## Os11g0106400, E1 ubiquitin-activating enzyme, Oryza sativa

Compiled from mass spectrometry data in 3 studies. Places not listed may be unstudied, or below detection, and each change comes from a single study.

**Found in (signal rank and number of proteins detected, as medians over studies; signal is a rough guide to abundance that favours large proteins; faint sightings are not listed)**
* seedling	rank 190 of 4200 (1 study)
* seed	rank 470 of 6000 (1 study)
* leaf	rank 650 of 7700 (2 studies, 380 to 910)